== CE 15:0 ==

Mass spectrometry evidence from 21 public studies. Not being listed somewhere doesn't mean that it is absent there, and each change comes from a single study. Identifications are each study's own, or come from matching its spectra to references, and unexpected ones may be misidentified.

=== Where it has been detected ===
- blood plasma (Homo sapiens)  6 studies
- blood plasma (Mus musculus)  3 studies
- blood serum (Bos taurus)  1 study
- blood serum (Homo sapiens)  1 study
- umbilical cord blood plasma (Homo sapiens)  1 study
- T-47D cells (Homo sapiens)  1 study
- feces (Homo sapiens)  1 study
- A549 cells (Homo sapiens)  1 study
- HT-1080 cells (Homo sapiens)  1 study
- adrenal gland (Mus musculus)  1 study
- feces (Mus musculus)  1 study
- testis (Mus musculus)  1 study
- heart (Mus musculus)  1 study
- bone marrow-derived macrophages (Mus musculus)  1 study
- inguinal adipose tissue (Mus musculus)  1 study
- perigonadal adipose tissue (Mus musculus)  1 study
- heart ventricle (Mus musculus)  1 study
- white adipose tissue (Myotis lucifugus)  1 study

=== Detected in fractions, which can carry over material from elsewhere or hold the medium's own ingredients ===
- kidney cortex, mitochondria (Rattus norvegicus)  1 study

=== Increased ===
- bone marrow-derived macrophages from male C57BL/6J mice; acetylated LDL preload vs untreated: 160x (n=4)
- bone marrow-derived macrophages from male C57BL/6J mice; TLR3 ligand (48 h) vs untreated: 19x (n=4)
- bone marrow-derived macrophages from male C57BL/6J mice; TLR4 ligand (48 h) vs untreated: 17x (n=4)
- bone marrow-derived macrophages from male C57BL/6J mice; TLR7 ligand (48 h) vs untreated: 1.9x (n=4); this study has 2 more such comparisons
- bone marrow-derived macrophages differentiated in culture from C57BL/6J mice; TLR2 ligand (24 h) vs untreated: 1.6x (n=4)
- bone marrow-derived macrophages differentiated in culture from C57BL/6J mice; TLR3 ligand (24 h) vs untreated: 10x (n=4)
- bone marrow-derived macrophages differentiated in culture from C57BL/6J mice; TLR4 ligand (24 h) vs untreated: 5.1x (n=4)
- bone marrow-derived macrophages differentiated in culture from C57BL/6J mice; TLR7 ligand (24 h) vs untreated: 2.3x (n=4); this study has 6 more such comparisons
- bone marrow-derived macrophages from C57BL/6J mice; TLR2 ligand (48 h) vs untreated: 1.8x (n=4)
- bone marrow-derived macrophages from C57BL/6J mice; TLR3 ligand (48 h) vs untreated: 31x (n=4)
- bone marrow-derived macrophages from C57BL/6J mice; TLR4 ligand (48 h) vs untreated: 10x (n=4)
- bone marrow-derived macrophages from C57BL/6J mice; TLR7 ligand (48 h) vs untreated: 7.6x (n=4); this study has 2 more such comparisons
- bone marrow-derived macrophages from C57BL/6J mice, wild-type; interferon-beta vs untreated: 1.6x (n=4)
- bone marrow-derived macrophages from C57BL/6J mice, wild-type; interferon-gamma vs untreated: 3x (n=4)
- bone marrow-derived macrophages from C57BL/6J mice, wild-type; TLR3 ligand vs untreated: 12x (n=4)
- bone marrow-derived macrophages from C57BL/6J mice, wild-type; TLR4 ligand vs untreated: 7x (n=4); this study has 2 more such comparisons
- human T-47D breast cancer cells; palbociclib (200 nM, 7 days) vs DMSO: 2.8x (n=4)
- human T-47D breast cancer cells; giredestrant plus palbociclib (7 days) vs DMSO: 3.5x (n=4)

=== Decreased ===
- blood plasma of 26-week-old female mice; alkylglycerol diet vs standard chow, in non-transgenic mice: 1.7x (n=11)
- blood plasma of adult male FVB/NJ mice; streptozotocin-induced diabetes (16 weeks) vs non-diabetic vehicle: 1.7x (n=6)
- human T-47D breast cancer cells; giredestrant (1 nM, 7 days) vs DMSO: 1.6x (n=4)